**Nana plant2 (LOC542549), Zea mays [A0A096QRL3]**

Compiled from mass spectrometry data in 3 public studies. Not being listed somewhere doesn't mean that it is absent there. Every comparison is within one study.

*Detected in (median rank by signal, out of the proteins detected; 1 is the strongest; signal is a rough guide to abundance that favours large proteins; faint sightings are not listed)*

- root | #350 of 1600 (2 studies, 86 to 610)
- root (Zea mays with Herbaspirillum seropedicae) | #360 of 1000 (1 study)

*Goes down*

- Herbaspirillum seropedicae HRC54 inoculation vs uninoculated — roots of maize seedlings (var. Dekalb 7815) grown in CaCl2 solution — 2.1-fold (n=3)